# IFG3 Ifg3p, Candida albicans

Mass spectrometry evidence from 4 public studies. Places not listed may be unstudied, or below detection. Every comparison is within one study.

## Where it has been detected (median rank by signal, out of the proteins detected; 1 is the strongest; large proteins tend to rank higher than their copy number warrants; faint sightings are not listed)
  cultured cells  #2100 of 3600 (3 studies, 1600 to 2200)
  bone marrow-derived macrophages (Mus musculus with Candida albicans)  #4400 of 9300 (1 study)

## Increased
  Candida albicans SC5314 cells | Lee medium vs YNB minimal medium | 4.4× (n=4)